# unknown protein (At5g02160) in Arabidopsis thaliana

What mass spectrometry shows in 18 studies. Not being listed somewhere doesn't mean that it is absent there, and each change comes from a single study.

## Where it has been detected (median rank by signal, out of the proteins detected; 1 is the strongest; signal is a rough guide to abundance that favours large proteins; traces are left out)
rosette — rank 440 of 3800 (3 studies, 220 to 580)
leaf — rank 730 of 2800 (6 studies, 130 to 1300)
shoot — rank 1600 of 4500 (2 studies, 800 to 2500)
leaf epidermis — rank 2100 of 3700 (1 study)
leaf epidermis (Arabidopsis thaliana with Fusarium graminearum) — rank 2300 of 3600 (1 study)

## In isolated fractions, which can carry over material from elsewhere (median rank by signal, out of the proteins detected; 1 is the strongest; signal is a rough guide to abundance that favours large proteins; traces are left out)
shoot, thylakoids — rank 150 of 2600 (1 study)
leaf, membranes — rank 320 of 1500 (1 study)

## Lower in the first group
rosette leaves of Arabidopsis thaliana Col-0 plants | combined high light and chilling stress (72 h) vs control conditions, in Col-0 | 1.5-fold (n=3)
leaves of 28-day-old Arabidopsis thaliana plants | pNHP1 line vs wild type | 1.8-fold (n=3)
leaves of 28-day-old Arabidopsis thaliana plants | pNHP2 line vs wild type | 1.7-fold (n=3)
seedlings of Arabidopsis thaliana Col-0 | clpc1 mutant vs wild type | 1.7-fold (n=3)
seedlings of Arabidopsis thaliana Col-0 | gun1-101 clpc1 double mutant (20 days) vs wild type (11 days) | 4.3-fold (n=3)
12-day-old Arabidopsis thaliana seedlings | snap33-1 mutant vs wild type | 3.5-fold (n=3)
Arabidopsis thaliana Col-0 plants | nitrogen starvation vs control with nitrogen | 3-fold (n=4)
Arabidopsis thaliana plants | nitrogen starvation vs control with nitrogen, in atg5 knockout | 3.2-fold (n=4)
Arabidopsis thaliana plants | nitrogen starvation vs control with nitrogen, in atg7 knockout | 2.5-fold (n=4)
Arabidopsis thaliana plants | nitrogen starvation vs control with nitrogen, in atg8 nine-gene mutant | 1.8-fold (n=4)